== Bos taurus Ig mu chain C region (A0A3Q1M032) ==

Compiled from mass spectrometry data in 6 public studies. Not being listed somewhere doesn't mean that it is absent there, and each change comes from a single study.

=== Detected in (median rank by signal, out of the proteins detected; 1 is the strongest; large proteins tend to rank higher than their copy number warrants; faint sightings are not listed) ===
  blood plasma: #22 of 260 (1 study)
  milk: #30 of 160 (1 study)
  kidney: #970 of 5200 (1 study)

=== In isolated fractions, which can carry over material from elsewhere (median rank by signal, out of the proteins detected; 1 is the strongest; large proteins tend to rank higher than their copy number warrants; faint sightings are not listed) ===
  uterine fluid, extracellular vesicles: #3 of 1200 (1 study)
  infant formula, extracellular vesicles: #20 of 480 (1 study)
  BL20 cells, extracellular vesicles (Bos taurus with Theileria annulata): #32 of 810 (1 study)
  milk, extracellular vesicles: #84 of 500 (1 study)